row – Relative of woc, isoform C in Drosophila melanogaster

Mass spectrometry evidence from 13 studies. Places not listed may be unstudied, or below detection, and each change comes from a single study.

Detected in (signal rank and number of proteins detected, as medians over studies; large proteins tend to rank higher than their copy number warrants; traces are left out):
• S2R+ cells	no. 550 of 4200 (1 study)
• head	no. 1900 of 5300 (3 studies, 1400 to 2300)
• midgut	no. 1600 of 2400 (1 study)
• prepupa	no. 2900 of 6900 (1 study)
• larva	no. 3000 of 5000 (1 study)

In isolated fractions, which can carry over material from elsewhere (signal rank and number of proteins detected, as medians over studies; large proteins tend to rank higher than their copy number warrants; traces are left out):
• Kc167 cells, nucleus	no. 260 of 3600 (1 study)
• embryo, nuclear matrix	no. 340 of 1300 (1 study)
• S2 cells, lipid droplets	no. 990 of 4100 (1 study)
• L2-4 cells, final pellet	no. 920 of 3300 (1 study)

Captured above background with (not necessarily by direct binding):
• anti-GFP pull-downs from embryos of Drosophila melanogaster | ORC2-GFP pull-down vs Oregon R control pull-down | quantified only in ORC2-GFP (n=3)
• anti-protein A pull-downs from cryo-milled Drosophila melanogaster embryos | NTAP-Ph pull-down vs mock pull-down | 2.8-fold (n=3)
• nuclear extracts of Drosophila S2 cells | hangover-GFP anti-GFP IP vs untagged control anti-GFP IP | 25-fold (n=3)